## Thioredoxin peroxidase (tsaA), Pseudomonas putida

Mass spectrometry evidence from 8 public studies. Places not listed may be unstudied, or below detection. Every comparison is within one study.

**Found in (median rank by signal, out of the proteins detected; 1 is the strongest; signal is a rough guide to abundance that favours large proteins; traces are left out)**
- cultured cells	#34 of 2100 (8 studies, middle half 17 to 51)

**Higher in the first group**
- isoprenol vs no isoprenol [Pseudomonas putida KT2440 strain HGL0638 cultured in M9 glucose medium]: 1.7× (n=3)

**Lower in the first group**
- 50 uM PQQ vs DMSO, start-phase culture [Pseudomonas putida KT2440 cells]: 2.1× (n=4)